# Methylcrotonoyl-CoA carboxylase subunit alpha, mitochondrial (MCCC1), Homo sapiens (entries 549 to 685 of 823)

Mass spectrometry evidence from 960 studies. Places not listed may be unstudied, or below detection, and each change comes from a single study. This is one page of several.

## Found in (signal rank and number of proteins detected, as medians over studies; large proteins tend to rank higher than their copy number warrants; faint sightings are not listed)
• T-REx-293 cells; #4500 of 8900 (1 study)
• SK-MEL-147 cells; #4300 of 8000 (1 study)
• HFFF-TERT fibroblasts; #4000 of 6900 (2 studies, 3300 to 4700)
• OE33 cells; #3600 of 5500 (1 study)
• JeKo-1 cells; #3600 of 5500 (1 study)
• A375 cells; #3800 of 6200 (8 studies, middle half 3200 to 4200)
• aortic smooth muscle cells; #3500 of 5300 (1 study)
• HUVEC-CS cells; #3800 of 5900 (1 study)
• HFFF-TERT fibroblasts (Homo sapiens with Vaccinia virus); #4100 of 6900 (2 studies, 3400 to 4700)
• HAP1 cells; #4500 of 8600 (3 studies, 3500 to 4900)
• A549-ACE2 cells; #4000 of 6300 (1 study)
• embryoid bodies; #4900 of 9500 (1 study)
• induced pluripotent stem cells; #4400 of 7800 (11 studies, middle half 3100 to 4600)
• EA.hy926 cells; #4500 of 7900 (2 studies, 4100 to 4900)
• LPS141 cells; #4100 of 6600 (1 study)
• liver endothelial cells; #4600 of 8400 (1 study)
• intestinal organoid monolayers (Homo sapiens with microbial community); #4000 of 6300 (1 study)
• A549-ACE2 cells (Homo sapiens with Severe acute respiratory syndrome coronavirus 2); #4000 of 6300 (1 study)
• pleura; #3800 of 5500 (1 study)
• OVCAR-8 cells; #4000 of 6000 (1 study)
• cardiac endothelial cells; #4800 of 8400 (1 study)
• placenta barrier model; #4400 of 7000 (1 study)
• SKOV3-IP1 cells; #4200 of 6300 (1 study)
• A549 cells (Homo sapiens with Simian adenovirus Y25 with Severe acute respiratory syndrome coronavirus 2); #4300 of 6400 (1 study)
• NCI-H2030 cells; #4300 of 6200 (1 study)
• blood outgrowth endothelial cells; #5100 of 8300 (1 study)
• hTERT RPE-1 cells; #5000 of 7800 (2 studies, 4300 to 5600)
• kidney endothelial cells; #5300 of 8500 (1 study)
• lung endothelial cells; #5400 of 8500 (1 study)
• Flp-In 293 cells; #5200 of 7700 (1 study)
• cholangiocytes; #5100 of 7500 (1 study)
• IMR-90 cells; #5100 of 7500 (1 study)
• trophectoderm-like cells; #5500 of 8600 (1 study)
• aortic endothelial cells; #5500 of 8600 (1 study)
• brain endothelial cells; #5500 of 8500 (1 study)

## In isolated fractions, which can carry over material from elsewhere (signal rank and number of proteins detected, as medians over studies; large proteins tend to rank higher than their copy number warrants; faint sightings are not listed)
• MM.1S cells, cell surface; #54 of 2900 (1 study)
• AMO-1 cells, cell surface; #87 of 2600 (3 studies, 78 to 340)
• pancreatic stellate cells, cell surface; #79 of 1800 (1 study)
• monocytes, cell surface; #48 of 500 (1 study)
• cerebral cortex, sarkosyl-insoluble fraction; #99 of 1800 (1 study)
• PANC-1 cells, cell surface; #95 of 1400 (1 study)
• K562 cells, mitochondria; #180 of 3100 (1 study)
• kidney tubulointerstitium, extracellular matrix-enriched fraction; #120 of 1500 (1 study)
• liver, RIPA-insoluble fraction; #130 of 1600 (1 study)
• CD14+ monocytes, cell surface; #80 of 500 (1 study)
• liver, mitochondria; #84 of 480 (1 study)
• substantia nigra, synaptosomes; #130 of 1100 (1 study)
• SH-SY5Y cells, cell surface; #210 of 2300 (1 study)
• brain, sarkosyl-insoluble fraction; #260 of 2500 (1 study)
• U2OS cells, mitochondria; #240 of 2100 (1 study)
• T128 cells, cell surface; #280 of 2800 (1 study)
• SH-SY5Y cells, mitochondria; #290 of 3000 (1 study)
• glomerulus, extracellular matrix-enriched fraction; #190 of 1100 (1 study)
• liver, low-speed pellet; #420 of 3600 (1 study)
• HepG2 cells, mitochondria; #290 of 1700 (1 study)
• monocyte-derived macrophages, cell surface; #230 of 890 (1 study)
• T47D cells, mitochondria; #360 of 2100 (1 study)
• cerebral cortex, insoluble fraction; #280 of 1200 (1 study)
• retinal pigment epithelium, mitochondria-enriched fraction; #530 of 4100 (1 study)
• MDA-MB-231 cells, membranes; #730 of 4300 (1 study)
• HEK293 cells, mitochondria; #500 of 1800 (3 studies, 390 to 610)
• angular gyrus, sarkosyl-insoluble fraction; #1100 of 7500 (1 study)
• fibroblasts, mitochondria; #660 of 2300 (1 study)
• U2OS cells, mitochondrial membranes; #840 of 3600 (1 study)
• cerebral cortex, synaptoneurosomes; #1100 of 5400 (1 study)
• spinal cord, synaptoneurosomes; #1200 of 5500 (1 study)
• liver, microsomes; #1000 of 3800 (1 study)
• brain white matter, myelin; #1200 of 4600 (1 study)
• fibroblasts, organelles; #2000 of 6700 (1 study)
• engineered vascular tissue, ECM-enriched extract (guanidine); #2200 of 7800 (1 study)

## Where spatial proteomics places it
• mitochondrion; U2OS cells, MRC-5 cells, fibroblasts, liver, HEK293 cells, SGBS adipocytes, THP-1 cells, iNeurons, iPSC-CMs, A549 cells

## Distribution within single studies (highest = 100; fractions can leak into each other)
• PC-3 cells 100, RERF-LC-KJ cells 27, ABC-1 cells 13
• SK-BR-3 cells 100, HCC1569 cells 84, HCC1937 cells 75, HCC70 cells 70, down to BT-549 cells 49
• T47D cells 100, HCC1419 cells 66, MCF7 cells 61, BT-20 cells 60, down to HCC1143 cells 32
• HCC2157 cells 100, MDA-MB-453 cells 54, SUM185PE cells 43, HCC1937 cells 43, down to MDA-MB-468 cells 28
• hepatocytes 100, Kupffer cells 16, hepatic stellate cells 3, liver sinusoidal endothelial cells 1
• HT-29 cells 100, RKO cells 59, induced pluripotent stem cells 51
• embryoid bodies 100, foreskin fibroblasts 72, embryonic stem cells 57
• SEM cells cell surface 100, TOM-1 cells cell surface 75, BV-173 cells cell surface 73, EBV B lymphoblastoid cells cell surface 70, down to KOPN-8 cells cell surface 28
• ME-1 cells 100, HL-60 cells 94, Kasumi-1 cells 75, SIG-M5 cells 66, down to MM6 cells 19
• SK-MEL-3 cells 100, G-361 cells 69, SH-4 cells 46, SK-MEL-1 cells 42, down to RPMI-7951 cells 30
• Kasumi-10 cells 100, MHH-CALL-4 cells 93, TMD5 cells 90, MN-60 cells 83, down to MOLT-4 cells 25
• SU.86.86 cells 100, KYSE-270 cells 65, TT cells 35, COR-L24 cells 12
• CAL-33 cells 100, SK-N-AS cells 85, Jurkat cells 33, HEK293T cells 24
• adipocytes 100, white adipose tissue 76, stromal vascular fraction 46
• HuH-1 cells 100, PLC/PRF/5 cells 66, HepG2 cells 61, Hep3B cells 55, down to HLF cells 7
• MCF7 cells 100, A431 cells 77, SK-MEL-2 cells 68, K562 cells 63, down to NCI-H2030 cells 20
• HPAC cells 100, MIA PaCa-2 cells 88, SW1990 cells 39, Panc 10.05 cells 34, down to AsPC-1 cells 30
• HuH-1 cells 100, PLC/PRF/5 cells 65, HepG2 cells 61, Hep3B cells 55, down to HLF cells 7
• OVSAHO cells 100, KURAMOCHI cells 92, CaOV3 cells 58, NIH:OVCAR-3 cells 52, down to IGROV1 cells 10
• fractions of neural stem cells: cytosol 100, whole 89, nucleus 29
• T47D cells mitochondria 100, MDA-MB-231 cells mitochondria 5, MCF-12F cells mitochondria 4
• fractions of MDA-MB-231 cells: motile vesicles 100, blebbisomes 47, large extracellular vesicles 14, small extracellular vesicles 7

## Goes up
• human 1BR3-hTERT immortalized fibroblasts; 6 Gy irradiation (48 h) vs untreated, in PBRM1 knockout cells: 1.6x (n=2)
• human 22Rv1 prostate cancer cells vs human RWPE-1 benign prostate epithelial cells; 22Rv1 prostate cancer cells vs benign RWPE-1 cells, both in MEM: 1.8x (n=3)
• human A431 epidermoid carcinoma cells; gefitinib (48 h) vs untreated, both with control siRNA: 1.3x (n=3)
• human A549 lung adenocarcinoma cells; dexamethasone (1 µM, 48 h) vs untreated: 1.6x (n=4)
• human bone marrow-derived mesenchymal stromal cells expanded in culture; adipogenic differentiation (14 days) vs undifferentiated: 3.3x (n=5)
• primary human coronary artery endothelial cells cultured for 7 days; 1% O2 vs 20% O2 for 7 days: 1.6x (n=5)
• 10-week cortical organoids differentiated from human induced pluripotent stem cells vs human induced pluripotent stem cells (UCLiOO017-A-1 line); cortical organoids (IDMA medium) vs undifferentiated iPSCs: 1.8x (n=3)
• 10-week cortical organoids differentiated from human induced pluripotent stem cells vs human induced pluripotent stem cells (UCLiOO017-A-1 line); cortical organoids (BrainPhys medium) vs undifferentiated iPSCs: 2.8x (n=3)
• cultured human cells; FBL knockdown vs scrambled control, 96 h: 1.3x (n=3)
• normal human dermal fibroblasts cultured in vitro; conversion into adipocyte-like cells vs non-converted fibroblasts: 23x (n=6)
• human neural stem cells differentiated in culture for 14 days vs human neural stem cells in culture; 14 days of differentiation (PBS) vs undifferentiated: 1.7x (n=3)
• human neocortex-derived neuroepithelial stem cell cultures; 30 days of differentiation vs undifferentiated stem cells: 5x (n=3)
• human neocortex-derived neuroepithelial stem cell cultures; 60 days of differentiation vs undifferentiated stem cells: 8x (n=3)
• human neocortex-derived neuroepithelial stem cell cultures; 90 days of differentiation vs undifferentiated stem cells: 8.2x (n=3)
• human neocortex-derived neuroepithelial stem cell cultures; 120 days of differentiation vs undifferentiated stem cells: 4.9x (n=2)
• adipocytes differentiated in culture from stromal vascular fraction cells of human subcutaneous adipose tissue; rosiglitazone vs solvent control: 12x (n=7)
• embryoid bodies differentiated from human HS980 embryonic stem cells vs human HS980 embryonic stem cells; embryoid body differentiation vs undifferentiated stem cells: 1.7x (n=3)
• human HCC827 lung adenocarcinoma cells; gefitinib-resistant HCC827/GR vs parental HCC827: 2.4x (n=3)
• human FreeStyle 293-F (HEK293) suspension cells; AAV5 triple transfection (72 h) vs mock transfection: 1.6x (n=3)
• human HEK293 wild-type cells; hypoxia (1% O2, 1 week) vs normoxia (21% O2): 1.6x (n=3)
• human HFF-1 foreskin fibroblasts; HCMV infection (72 h) vs mock, in wild-type cells: 1.6x (n=4)
• human HL-60 acute myeloid leukemia cells; venetoclax-azacitidine resistant subline vs parental: 2.5x (n=4)
• human HMC3 microglial cells; narciclasine (24 h) vs DMSO: 1.5x (n=3)
• human HMC3 microglial cells; Torin2 (24 h) vs DMSO: 1.8x (n=3)
• human imBMEP-A immortalized bone marrow erythroid progenitor cells; day 7 vs day 0 of differentiation: 2.4x (n=8)
• induced hepatocytes differentiated from human iPSCs in culture vs human induced pluripotent stem cells; induced hepatocytes vs iPSCs, both control: 2.1x (n=5)
• human hiPSC-derived Ngn2-induced neurons vs human hiPSCs; Ngn2-induced neurons (18 days) vs hiPSCs: 2.4x (n=2)
• day-12 induced neurons derived from human H9 embryonic stem cells; FAM134A/B/C triple knockout vs wild type: 1.9x (n=3)
• day-12 induced neurons derived from human H9 embryonic stem cells; FAM134A/B/C and TEX264 quadruple knockout vs wild type: 2.2x (n=3)
• day-12 induced neurons derived from human H9 embryonic stem cells; FAM134A/B/C, TEX264 and CCPG1 quintuple knockout vs wild type: 1.6x (n=3)
• human iPSC-derived cells carrying doxycycline-inducible NGN2, cultured feeder-free; day 7 of neuronal induction vs undifferentiated iPSCs: 3.1x (n=3)
• human iPSC-derived cells carrying doxycycline-inducible NGN2, cultured feeder-free; day 14 of neuronal induction vs undifferentiated iPSCs: 3.5x (n=3)
• human iPSC-derived cardiomyocytes; day 60 vs day 5 of maturation, wild type: 6.1x (n=3)
• human iPSC-derived cardiomyocytes; day 60 vs day 5 of maturation, cTnC D65A mutant: 6.8x (n=3)
• human induced pluripotent stem cells differentiated into keratinocytes in culture; day 17 of differentiation vs day 0: 3x (n=5)
• human KOLF2.1J iPSCs differentiated into neurons in culture; day 3 of neuronal differentiation vs undifferentiated iPSCs: 1.6x (n=5)
• human KOLF2.1J iPSCs differentiated into neurons in culture; day 7 of neuronal differentiation vs undifferentiated iPSCs: 1.8x (n=5)
• human KOLF2.1J iPSCs differentiated into neurons in culture; day 10 of neuronal differentiation vs undifferentiated iPSCs: 1.7x (n=5)
• human KOLF2.1J iPSCs differentiated into neurons in culture; day 14 of neuronal differentiation vs undifferentiated iPSCs: 1.7x (n=5); this study has 2 more such comparisons
• human NGN3-inducible iPSC-derived neurons (NGN3m line) differentiated in culture; day 5 vs day 0 of doxycycline-induced NGN3 differentiation: 2.1x (n=3)
• human NGN3-inducible iPSC-derived neurons (NGN3m line) differentiated in culture; day 5 vs day 3 of doxycycline-induced NGN3 differentiation: 1.8x (n=3)
• human Ff-I01 iPSCs differentiated into hepatocyte-like cells in 2D culture; day 13 of differentiation vs day 0 iPSCs: 1.8x (n=3)
• human Ff-I01 iPSCs differentiated into hepatocyte-like cells in 2D culture; day 17 of differentiation vs day 0 iPSCs: 4.2x (n=2)
• human Ff-I01 iPSCs differentiated into hepatocyte-like cells in 2D culture; day 21 of differentiation vs day 0 iPSCs: 3.3x (n=3)